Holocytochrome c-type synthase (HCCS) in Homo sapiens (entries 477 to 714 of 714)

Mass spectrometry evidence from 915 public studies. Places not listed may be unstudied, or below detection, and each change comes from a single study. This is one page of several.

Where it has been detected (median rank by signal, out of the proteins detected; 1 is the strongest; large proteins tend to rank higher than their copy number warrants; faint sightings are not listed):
• ES-2 cells; #2900 of 4800 (1 study)
• colorectal adenoma; #3300 of 6300 (2 studies, 2600 to 3900)
• induced regulatory T cells; #2400 of 3500 (1 study)
• CaOV3 cells; #2900 of 5000 (1 study)
• lung tumor; #3400 of 6800 (2 studies, 3100 to 3800)
• lung; #3600 of 7300 (4 studies, 2900 to 3700)
• gingival fibroblasts (Homo sapiens with Human alphaherpesvirus 1); #3000 of 5200 (1 study)
• T-REx-293 cells; #3900 of 8900 (1 study)
• WaGa cells (Homo sapiens with Merkel cell polyomavirus); #2700 of 4200 (1 study)
• metastatic pancreatic ductal adenocarcinoma tumor; #3500 of 7000 (1 study)
• HFFF-TERT fibroblasts (Homo sapiens with human cytomegalovirus); #3600 of 7300 (1 study)
• A1847 cells; #2800 of 4400 (1 study)
• C-28/I2 cells; #2600 of 3800 (1 study)
• prefrontal cortex; #3900 of 8500 (1 study)
• SW1463 cells; #3900 of 8600 (1 study)
• pelvis bone marrow; #3100 of 5500 (1 study)
• TIG-3 cells; #3500 of 6700 (1 study)
• bronchial epithelial cells (Homo sapiens with Severe acute respiratory syndrome coronavirus 2); #3100 of 5400 (1 study)
• HepAD38 cells; #2800 of 4400 (1 study)
• MDA-MB-415 cells; #2700 of 4000 (1 study)
• VCaP cells; #3400 of 6300 (2 studies, 3000 to 3900)
• pancreatic tumor; #3900 of 8200 (2 studies, 3900 to 4000)
• HaCaT cells (Homo sapiens with Human alphaherpesvirus 1); #3300 of 5800 (1 study)
• bronchial epithelial cells (Homo sapiens with Severe acute respiratory syndrome-related coronavirus); #3200 of 5400 (1 study)
• HCCLM3 cells; #3400 of 5800 (1 study)
• Ishikawa cells; #3200 of 5400 (2 studies, 2100 to 4300)
• peripheral blood mononuclear cells; #3400 of 5900 (3 studies, 3000 to 3600)
• NIH:OVCAR-3 cells; #3100 of 4900 (1 study)
• retinal pigment epithelium; #3800 of 7100 (1 study)
• temporal artery; #2900 of 4200 (1 study)
• HUVEC-CS cells; #3500 of 5900 (1 study)
• granulosa cells; #3200 of 5200 (2 studies, 2900 to 3500)
• pancreatic neuroendocrine neoplasm; #3800 of 7000 (1 study)
• iPSC-derived cortical neurons; #3300 of 5500 (2 studies, 2800 to 3800)
• KGN cells; #3000 of 4600 (2 studies, 2600 to 3500)
• MD55A3 cells; #4000 of 7700 (1 study)
• HFFF2 cells (Homo sapiens with Human betaherpesvirus 5); #3800 of 6800 (1 study)
• HT-29 cells; #4200 of 8300 (4 studies, 3200 to 5500)
• A-498 cells; #4100 of 7400 (1 study)
• EGI-1 cells; #3600 of 5800 (1 study)
• cerebral cortex; #3700 of 6200 (2 studies, 3400 to 4000)
• testis; #3600 of 5700 (1 study)
• peripheral blood AML blasts; #3600 of 5500 (1 study)
• AML blasts; #3400 of 5000 (1 study)
• medulloblastoma; #4300 of 7700 (2 studies, 3100 to 5500)
• cortical organoids; #3800 of 6100 (1 study)
• KURAMOCHI cells; #3500 of 5100 (1 study)
• HFF-1 cells (Homo sapiens with Human betaherpesvirus 5); #3500 of 5100 (1 study)
• peripheral blood leukemia cells; #3700 of 5600 (3 studies, 3200 to 3800)
• TT cells; #4500 of 8100 (1 study)
• dermal microvascular endothelial cells; #4100 of 6700 (2 studies, 3400 to 4800)
• HFFF2 cells; #4100 of 6700 (1 study)
• H441 cells; #4400 of 7700 (2 studies, 4300 to 4500)
• GP2d cells; #4000 of 6200 (1 study)
• HEK293 Flp-In cells; #4700 of 8400 (1 study)
• QBI-293 cells; #4300 of 7000 (1 study)
• NCI-H660 cells; #5000 of 9500 (1 study)
• thoracic aorta; #4300 of 6800 (1 study)
• iPSC-derived astrocytes (Homo sapiens with JC polyomavirus); #4600 of 7600 (1 study)
• fibroblasts (Homo sapiens with Murine respirovirus); #4600 of 7300 (1 study)
• ovarian tumor; #4600 of 7300 (3 studies, 3300 to 4600)
• iPSC-derived retinal pigment epithelium; #4600 of 7600 (1 study)
• skin tumor; #4300 of 6500 (1 study)
• adrenal gland; #4500 of 6900 (2 studies, 4100 to 4900)
• kidney cortex; #4300 of 6200 (1 study)
• renal proximal tubular epithelial cells (Homo sapiens with BK polyomavirus); #4800 of 7500 (1 study)
• KCNR cells; #5300 of 8700 (1 study)
• kidney tubulointerstitium; #4700 of 6800 (1 study)
• renal proximal tubular epithelial cells; #5000 of 7500 (1 study)
• D283 Med cells; #5600 of 9600 (1 study)
• articular chondrocytes; #4900 of 7200 (1 study)
• COR-L24 cells; #5400 of 8500 (1 study)
• Flp-In 293 cells; #5200 of 7700 (1 study)
• medulloblastoma tumor; #5600 of 8300 (1 study)
• Mast97 cells; #5800 of 8700 (1 study)
• MAST109 cells; #6000 of 8700 (1 study)

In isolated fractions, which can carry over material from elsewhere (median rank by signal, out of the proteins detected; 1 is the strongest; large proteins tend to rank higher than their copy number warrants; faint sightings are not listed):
• SHEP21N cells, membranes; #110 of 3200 (1 study)
• HEK293T cells, SEC61b-positive ER membrane vesicles; #120 of 1700 (1 study)
• HEK293T cells, REEP5-positive ER membrane vesicles; #210 of 3700 (1 study)
• HCT116 cells, mitochondria; #150 of 1900 (2 studies, 140 to 170)
• P493-6 cells, membranes; #230 of 2700 (1 study)
• induced pluripotent stem cells, mitochondria-enriched membranes; #280 of 3300 (1 study)
• HAP1 cells, mitochondria; #260 of 2700 (1 study)
• K562 cells, mitochondria; #290 of 3100 (1 study)
• HEK293T cells, mitochondria; #340 of 2800 (3 studies, 250 to 370)
• MDA-MB-231 cells, membranes; #450 of 4300 (1 study)
• SK-N-BE(2)-C cells, plasma membrane; #490 of 4900 (1 study)
• SK-N-AS cells, plasma membrane; #510 of 4400 (1 study)
• glioblastoma cells, mitochondria-associated membranes; #720 of 7500 (1 study)
• fibroblasts, mitochondria; #420 of 2300 (1 study)
• K562 cells, lysosomes; #590 of 3700 (1 study)
• IMR-5 cells, plasma membrane; #710 of 4500 (1 study)
• SH-SY5Y cells, mitochondria; #590 of 3000 (1 study)
• K562 cells, mitochondria insoluble fraction; #600 of 2700 (1 study)
• HEK293F cells, microsomes; #710 of 3500 (1 study)
• SH-SY5Y cells, plasma membrane; #890 of 4600 (1 study)
• HEK293 cells, mitochondria; #810 of 3400 (5 studies, 340 to 1400)
• neuroblastoma xenograft, plasma membrane; #930 of 4300 (1 study)
• NCCIT cells, membranes; #840 of 3400 (1 study)
• PC-3 cells, membranes; #1000 of 4600 (1 study)
• pancreatic cancer cell lines, nucleus; #840 of 2800 (1 study)
• retinal pigment epithelium, mitochondria-enriched fraction; #1100 of 4100 (1 study)
• Kelly cells, plasma membrane; #1000 of 3400 (1 study)
• NB-EBC1 cells, plasma membrane; #1400 of 5000 (1 study)
• engineered vascular tissue, soluble extract; #2000 of 8100 (1 study)
• HEK293T cells, microsomes; #1900 of 6400 (1 study)

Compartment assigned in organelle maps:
• mitochondrion; U2OS cells, NCI-H1568 cells, NCI-H1975 cells, NCI-H2009 cells, NCI-H727 cells, Flp-In 293 cells, MRC-5 cells, fibroblasts, HFFF2 cells, liver, HEK293 cells, SGBS adipocytes, THP-1 cells, iNeurons, iPSC-CMs, A549 cells

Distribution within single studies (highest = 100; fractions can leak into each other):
• SK-BR-3 cells 100, BT-549 cells 88, HCC1954 cells 80, LCC2 cells 72, down to HCC70 cells 52
• MDA-MB-157 cells 100, SUM149PT cells 90, T47D cells 68, CAL-51 cells 66, down to HCC38 cells 46
• RKO cells 100, induced pluripotent stem cells 81, HT-29 cells 51
• embryonic stem cells 100, embryoid bodies 78, foreskin fibroblasts 53
• HL-60 cells 100, OCI-AML2 cells 74, SIG-M5 cells 74, MV4-11 cells 63, down to THP-1 cells 29
• Kasumi-10 cells 100, TANOUE cells 79, MN-60 cells 72, NALM-16 cells 69, down to DND-41 cells 39
• KYSE-270 cells 100, SU.86.86 cells 69, TT cells 27, COR-L24 cells 16
• 2102Ep cells 100, embryonic stem cells 71
• fractions of trophectoderm stem cells: nanovesicles 100, whole 29
• HEK293T cells 100, RPE1 cells 90, HCT116 cells 65, U2OS cells 45
• PLC/PRF/5 cells 100, Huh7 cells 97, HLE cells 69, PH5CH hepatocytes 63, down to HuH-1 cells 35
• SW1990 cells 100, MIA PaCa-2 cells 61, PANC-1 cells 55, Panc 10.05 cells 53, down to HPAC cells 18
• PLC/PRF/5 cells 100, Huh7 cells 98, PH5CM-LTb1 cells 83, PH5CH-LTm cells 69, down to HuH-1 cells 36
• JHOC-5 cells 100, OVSAHO cells 69, IGROV1 cells 50, SK-OV-3 cells 50, down to KURAMOCHI cells 26
• fractions of neural stem cells: cytosol 100, whole 92, nucleus 46
• K562 cells 100, NOMO-1 cells 73, MOLM-16 cells 43
• fractions of HEK293T cells: REEP5-positive ER membrane vesicles 100, whole 9, microsomes 9
• fractions of HEK293T cells: SEC61b-positive ER membrane vesicles 100, microsomes 8, whole 7
• fractions of MDA-MB-231 cells: motile vesicles 100, blebbisomes 47, large extracellular vesicles 16, small extracellular vesicles 1

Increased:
• NS1 G184R vs NS1 G184 virus (F103/M106 background) — human A549 cells — 2.1× (n=6)
• IFNα (500 U/ml, 16 h) vs no IFNα, in V5-EGFP expressing cells — human A549 cells expressing doxycycline-induced V5-tagged proteins — 2.8× (n=3)
• influenza A virus infection (18 h) vs mock — human A549 cells — 1.5× (n=3)
• osteogenic induction for 14 days vs growth medium (day 0), mock control cells — human ASC/TERT1 adipose-derived mesenchymal stem cells carrying an empty vector — 1.7× (n=3)
• EBV infection (2 days) vs uninfected — primary B cells isolated from human peripheral blood and cultured — 1.9× (n=3)
• EBV infection (4 days) vs uninfected — primary B cells isolated from human peripheral blood and cultured — 3× (n=3)
• EBV infection (7 days) vs uninfected — primary B cells isolated from human peripheral blood and cultured — 2.6× (n=3)
• EBV infection (14 days) vs uninfected — primary B cells isolated from human peripheral blood and cultured — 2.5× (n=3)
• EBV infection (28 days) vs uninfected — primary B cells isolated from human peripheral blood and cultured — 2.2× (n=3)
• rosiglitazone vs solvent control — adipocytes differentiated in culture from stromal vascular fraction cells of human subcutaneous adipose tissue — 2.5× (n=7)
• 5 µM FRB44 vs untreated — patient-derived GNS166 glioma stem cells cultured as adherent neural stem cell cultures — 1.5× (n=4)
• 5 µM FRB56 vs untreated — patient-derived GNS166 glioma stem cells cultured as adherent neural stem cell cultures — 1.6× (n=4)
• GTPBP8 knockout vs wild type — mitochondria isolated from human HEK293 cells — 1.7× (n=3)
• hypoxia (1% O2, 1 week) vs normoxia (21% O2) — human HEK293 wild-type cells — 1.6× (n=3)
• 14 days on 2D polystyrene vs day 0 — CD34-positive hematopoietic stem cells from mobilized peripheral blood of healthy donors, expanded in vitro — 1.7× (n=4)
• 14 days on 3D PDMS scaffolds vs day 0 — CD34-positive hematopoietic stem cells from mobilized peripheral blood of healthy donors, expanded in vitro — 1.7× (n=4)
• serum-free substitute vs fetal bovine serum at seeding, 1 week culture — 3D spheroids of primary human hepatocytes — 1.9× (n=4)
• serum-free substitute vs fetal bovine serum at seeding, 2 weeks culture — 3D spheroids of primary human hepatocytes — 1.7× (n=4)
• serum-free substitute vs fetal bovine serum at seeding, 3 weeks culture — 3D spheroids of primary human hepatocytes — 2× (n=4)
• HCMV infection (72 h) vs mock, in wild-type cells — human HFF-1 foreskin fibroblasts — 1.8× (n=4)
• PHLDA1 silencing vs control shRNA — human IMR-32 neuroblastoma cells stably transduced with shRNA lentivirus — 1.6× (n=5)
• replicative senescent vs proliferative, both ATP-supplemented — NP-40-insoluble fraction of human IMR90 lung fibroblasts — 1.7× (n=4)
• ATG12 knockout vs wild type — day-12 induced neurons derived from human H9 embryonic stem cells — 1.4× (n=3)
• day 60 vs day 5 of maturation, wild type — human iPSC-derived cardiomyocytes — 2.1× (n=3)
• day 7 of differentiation vs day 0 iPSCs — human Ff-I01 iPSCs differentiated into hepatocyte-like cells in 2D culture — 1.5× (n=3)
• day 11 of differentiation vs day 0 iPSCs — human Ff-I01 iPSCs differentiated into hepatocyte-like cells in 2D culture — 1.4× (n=3)
• day 13 of differentiation vs day 0 iPSCs — human Ff-I01 iPSCs differentiated into hepatocyte-like cells in 2D culture — 2× (n=3)
• day 17 of differentiation vs day 0 iPSCs — human Ff-I01 iPSCs differentiated into hepatocyte-like cells in 2D culture — 2.7× (n=2)
• day 21 of differentiation vs day 0 iPSCs — human Ff-I01 iPSCs differentiated into hepatocyte-like cells in 2D culture — 1.8× (n=3)
• chronic BRAF-inhibitor resistant vs parental, both DMSO-treated — human K029A melanoma cells — 1.6× (n=3)
• differentiation day 4 (96 h) vs proliferating myoblasts (day -1) — immortalized human KM155C25 skeletal muscle satellite cells — 1.4× (n=3)
• hepatocellular carcinoma tumor vs adjacent non-tumorous liver — immune cell-depleted cell pellets (tumor, hepatocyte and stromal cells) from liver tissue of patients with hepatocellular carcinoma — 1.9× (n=29)
• LNCaP prostate cancer cells vs benign RWPE-1 cells, both in MEM — human LNCaP prostate cancer cells vs human RWPE-1 benign prostate epithelial cells — 2.2× (n=3)
• Melbourne Medium vs conventional DMEM, both in 2D culture — human MCF-7 breast cancer cells — 2× (n=4)
• tamoxifen-resistant (TAMR) vs parental, both serum-starved and unstimulated — human MCF7 breast cancer cells — 1.9× (n=3)
• day 59 duct-like organoids vs day 13 pancreatic progenitors — pancreatic cells differentiated in vitro from human embryonic stem cell line HUES8 — 1.6× (n=3)
• 500 nM brequinar (7 days) vs DMSO — human PaTu-8902 pancreatic cancer cells — 1.4× (n=3)
• 5 uM brequinar (7 days) vs DMSO — human PaTu-8902 pancreatic cancer cells — 1.4× (n=3)
• 5 uM brequinar (24 h) vs DMSO — human PaTu-8988T pancreatic cancer cells — 1.3× (n=3)
• PC3 prostate cancer cells vs benign RWPE-1 cells, both in MEM — human PC3 prostate cancer cells vs human RWPE-1 benign prostate epithelial cells — 1.8× (n=3)
• signet ring carcinoma cells vs non-cancerous epithelial cells — laser-microdissected cells from formalin-fixed prostate tissue of a patient with signet ring cell carcinoma — 2.1× (n=3)
• retinoic acid in 10% FBS for 6 days vs undifferentiated — human SH-SY5Y neuroblastoma cells — 1.6× (n=3)
• c-Myc expression vs hTERT/SV40-immortalized cells — human TIG-3 diploid fibroblasts — 2.4× (n=4)
• H-RAS G12V expression vs hTERT/SV40-immortalized cells — human TIG-3 diploid fibroblasts — 2.9× (n=4)
• 32 °C vs 37 °C in non-silencing control cells — human U-2 OS osteosarcoma cells — 1.8× (n=4)
• TBXT-inhibiting DARPin D4 vs control DARPin E3_5, both with non-targeting sgRNA — human UM-Chor1 chordoma cells expressing Cas9 — 2.1× (n=3)

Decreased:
• prototypic OROV BeAn infection vs mock — brain organoids derived from human induced pluripotent stem cells — 2.9× (n=3)
• novel reassortant OROV infection vs mock — brain organoids derived from human induced pluripotent stem cells — 3.2× (n=3)
• SARS-CoV-2 infection (24 h) vs mock — human Calu-3 cells — 1.7× (n=3)
• day 43 vs day 0 of differentiation — human cerebral organoids derived from stem cells — 1.8× (n=4)
• day 70 vs day 0 of differentiation — human cerebral organoids derived from stem cells — 2× (n=4)
• day 120 vs day 0 of differentiation — human cerebral organoids derived from stem cells — 2.1× (n=4)
• 120 days of differentiation vs undifferentiated stem cells — human neocortex-derived neuroepithelial stem cell cultures — 1.7× (n=2)
• embryoid bodies vs iPSCs — embryoid bodies differentiated from human hi12 iPSCs vs human hi12 induced pluripotent stem cells — 1.3× (n=3)
• embryoid body differentiation vs undifferentiated stem cells — embryoid bodies differentiated from human H9 embryonic stem cells vs human H9 embryonic stem cells — 1.4× (n=3)
• AAV5 triple transfection (72 h) vs mock transfection — human FreeStyle 293-F (HEK293) suspension cells — 1.7× (n=3)
• E326K GCase overexpression vs empty vector — human Flp-In T-REx HEK293 cells inducibly expressing V5-FLAG-tagged GCase or empty vector — 1.4× (n=2)
• L444P GCase overexpression vs empty vector — human Flp-In T-REx HEK293 cells inducibly expressing V5-FLAG-tagged GCase or empty vector — 1.4× (n=2)
• HNF4A DNA-binding domain deletion vs wild type, at day 9 — hepatic progenitor cells (day 9 of differentiation) derived from human embryonic stem cells — 1.6× (n=4)
• HNF4A DNA-binding domain deletion vs wild type, at day 16 — immature hepatocytes (day 16 of differentiation) derived from human embryonic stem cells — 3.5× (n=4)
• day 7 vs day 0 of differentiation — human imBMEP-A immortalized bone marrow erythroid progenitor cells — 2.6× (n=8)
• day 12 vs day 0 of neuronal differentiation — H9 human embryonic stem cells differentiating into induced neurons by NGN2 induction — 1.4× (n=2)
• day 34 vs day 22 of differentiation — kidney organoids differentiated from human induced pluripotent stem cells — 1.6× (n=3)
• TR-57 (150 nM, 48 h) vs DMSO vehicle — human MDA-MB-231 triple-negative breast cancer cells — 1.6× (n=11)
• CPYPP (10 µM, 24 h) vs untreated — human MDA-MB-435 cells — 1.7× (n=2)
• 100 nM crenolanib vs DMSO control — human MOLM-14 acute myeloid leukemia cells — 1.4× (n=3)
• IGF1 supplementation vs none, day 3 of differentiation — primary human myotubes differentiated in culture from skeletal muscle myoblasts in serum-free medium — 2.9× (n=4)
• IGF1 supplementation vs none, day 8 of differentiation — primary human myotubes differentiated in culture from skeletal muscle myoblasts in serum-free medium — 2.3× (n=4)
• IGF1 supplementation vs none, day 9 of differentiation — primary human myotubes differentiated in culture from skeletal muscle myoblasts in serum-free medium — 2.9× (n=4)
• IGF1 supplementation vs none, day 10 of differentiation — primary human myotubes differentiated in culture from skeletal muscle myoblasts in serum-free medium — 7.2× (n=4)
• day 10 vs day 1 of differentiation, with IGF1 — primary human myotubes differentiated in culture from skeletal muscle myoblasts in serum-free medium — 6.4× (n=4)
• day 21 neural stem cells vs day 0 iPSCs — 3D neural stem cell spheroids derived from human SBAD2 iPSCs by neural induction vs human SBAD2 induced pluripotent stem cells — quantified only in hiPSC D0 (n=5)
• BCL2 inhibitor (72 h) vs DMSO — human high-grade serous ovarian cancer cells — 1.6× (n=3)
• STAU1 knockdown vs control — human RD embryonal rhabdomyosarcoma cells — 1.7× (n=3)
• day 8 vs day 0 of neuronal induction, 3D culture — human ReNcell neural stem cells differentiated into neurons — 1.4× (n=2)
• 50 nM IMP1088 for 18 h vs DMSO — membrane protein fraction (Triton X-114 detergent phase) of human SHEP21N neuroblastoma cells — 1.6× (n=3)
• temozolomide for 6 days vs untreated — human U251 glioblastoma cells under continuous temozolomide treatment — 2.1× (n=5)

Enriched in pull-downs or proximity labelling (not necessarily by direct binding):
• FLAG-SPSB1 pull-down vs empty vector pull-down — anti-FLAG pull-downs from human 293FT cells — quantified only in SPSB1 bait (n=4)
• COX4-Flag pull-down vs COA7 knockout control — anti-FLAG pull-downs from human cultured cells — 19× (n=3)
• APEX-KCNK3 pull-down vs YFP or empty-vector control — streptavidin pull-downs of biotinylated proteins from human cells expressing APEX constructs — quantified only in APEX-KCNK3 (n=3)
• MICU1-BioID2 with biotin vs BioID2 alone with biotin — streptavidin pull-downs of biotinylated proteins from MICU1-knockout human HEK293 cells expressing MICU1-BioID2 vs streptavidin pull-downs of biotinylated proteins from MICU1-knockout human HEK293 cells expressing BioID2 alone — 3.2× (n=2)
• FLAG-SFXN4 pull-down vs control pull-down — anti-FLAG pull-downs from human HEK293 cells — quantified only in FLAG-SFXN4 (n=3)
• COX4-FLAG pull-down vs untagged control — anti-FLAG pull-downs from human HEK293 cells — quantified only in COX4-FLAG WT (n=3)
• wild-type TTP-APEX2 pull-down vs GFP-APEX2 pull-down — streptavidin pull-downs of APEX2-labelled proteins from human HEK293 cells expressing APEX2-fused constructs — 2× (n=3)
• FLAG-TOM20 pull-down vs control pull-down — anti-FLAG pull-downs of mitochondria from human HEK293 Flp-In T-REx cells — 5.6× (n=4)
• HA-ALR pull-down vs mock pull-down — anti-HA immunoprecipitates from human HEK293 Flp-In T-REx cells lysed under native conditions — quantified only in ALR-HA (n=4)
• GlcNAz labeling vs no GlcNAz — GlcNAz click-chemistry pull-downs from human HEK293T cells — 8.5× (n=3)
• anti-SSBP1 antibody vs control IgG — antibody-guided proximity-labeling pull-downs from human HEK293T cells — quantified only in SSBP1 antibody (n=3)
• anti-TOMM20 antibody vs control IgG — antibody-guided proximity-labeling pull-downs from human HEK293T cells — 20× (n=3)
• APEX2-SEC12 vs APEX2 alone, in TECPR2 mutant cells — human 293T cells expressing APEX2 alone or APEX2-tagged ER exit site components — 3.1× (n=4)
• APEX2-SEC31A vs APEX2 alone, in TECPR2 mutant cells — human 293T cells expressing APEX2 alone or APEX2-tagged ER exit site components — 3.3× (n=4)
• wild-type TTP-APEX2 pull-down vs GFP-APEX2 control — streptavidin pull-downs of APEX2-labelled proteins from doxycycline-induced human HEK293T cells expressing APEX2 fusion constructs — 2.1× (n=3)
• TTP zinc-finger mutant-APEX2 pull-down vs GFP-APEX2 control — streptavidin pull-downs of APEX2-labelled proteins from doxycycline-induced human HEK293T cells expressing APEX2 fusion constructs — 2.2× (n=3)
• FLAG-GAPDH pull-down vs FLAG-GFP alone, both with conjugation-defective ISG15-AA — anti-FLAG pull-downs from human HEK293T cells co-expressing the ISG15 conjugation enzymes E1, E2 and E3 — 2.4× (n=3)
• AFG3L2-His pull-down vs cells without His-tagged bait — anti-His pull-downs from human HEK293T Flp-In T-REx cells after DSP cross-linking and digitonin lysis — 10× (n=4)
• AFG3L2 E408Q-His pull-down vs cells without His-tagged bait — anti-His pull-downs from human HEK293T Flp-In T-REx cells after DSP cross-linking and digitonin lysis — 10× (n=4)
• LAMTOR1-GFP pull-down vs GFP alone, in USP32 wild-type cells — GFP-Trap pull-downs from transfected human RPE-1 cells — 25× (n=3)

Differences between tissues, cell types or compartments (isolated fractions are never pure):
• embryonal carcinoma cells vs foreskin fibroblasts — Homo sapiens — quantified only in EC cells (n=3)
• density fraction 7 (mitochondria-enriched EVs) vs fraction 4 (endo-lysosomal-enriched EVs) — extracellular vesicles isolated by density gradient from postmortem brain tissue of individuals with Alzheimer's disease — 3× higher (n=8)
• membrane/organelle fraction vs cytosol, resting cells — Homo sapiens CD4+ T cells — 4.3× higher (n=3)
• embryonic stem cells vs foreskin fibroblasts — Homo sapiens — quantified only in hESCs (n=3)
• foreskin fibroblasts vs HS980 embryonic stem cells — Homo sapiens — 1.8× lower (n=3)
• HepG2 cells vs PH5CH hepatocytes — Homo sapiens — 1.6× lower (n=3)
• HT-29 cells vs iPSCs — Homo sapiens — 1.5× lower (n=3)
• KURAMOCHI vs OVSAHO cells — Homo sapiens — 2.7× lower (n=6)
• MoVes vs small EVs — extracellular vesicles from human MDA-MB-231 breast cancer cells — 130× higher (n=3)
• nucleus vs whole cell input — human neural stem cells — 1.9× lower (n=4)
• nucleus vs cytosol — human neural stem cells — 2× lower (n=4)
• hSYN1::dTomato+ neurons vs SOX2::EGFP+ progenitors at day 60 — Homo sapiens — 1.3× higher (n=3)
• SCC-25 cells vs HSC-6 cells — Homo sapiens — 2.3× higher (n=3)
• skull vs pelvis — Homo sapiens — 1.8× lower (n=15)
• fibroblast-like synoviocytes vs mesenchymal stromal cells — Homo sapiens — 1.7× lower (n=5)